psat1 – Phosphoserine aminotransferase, Salmo salar [A0A1S3M6Z5]

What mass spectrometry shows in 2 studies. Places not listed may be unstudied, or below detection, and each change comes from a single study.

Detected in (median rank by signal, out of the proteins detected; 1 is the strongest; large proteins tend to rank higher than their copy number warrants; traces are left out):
medulla oblongata	#300 of 9100 (1 study)
telencephalon	#350 of 9700 (1 study)
optic tectum	#380 of 9400 (1 study)
pituitary gland	#410 of 9400 (1 study)
cerebellum	#470 of 9300 (1 study)
skin mucus	#350 of 860 (1 study)